== AP1M1 – adaptor-related protein complex 1, mu 1 subunit, Equus caballus [A0A3Q2GRS1] ==

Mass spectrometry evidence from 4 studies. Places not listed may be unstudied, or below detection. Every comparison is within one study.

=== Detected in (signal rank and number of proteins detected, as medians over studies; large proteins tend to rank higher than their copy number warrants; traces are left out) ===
- myofibroblasts [no. 1000 of 3200 (1 study)]
- right atrium [no. 1800 of 3900 (2 studies, 1100 to 2500)]
- left atrium [no. 1800 of 3800 (2 studies, 940 to 2700)]
- left ventricle [no. 2000 of 3600 (2 studies, 1200 to 2900)]
- deep digital flexor tendon [no. 2100 of 3900 (1 study)]
- common digital extensor tendon [no. 2200 of 3800 (1 study)]
- superficial digital flexor tendon [no. 2500 of 4600 (1 study)]
- right ventricle [no. 2900 of 4600 (1 study)]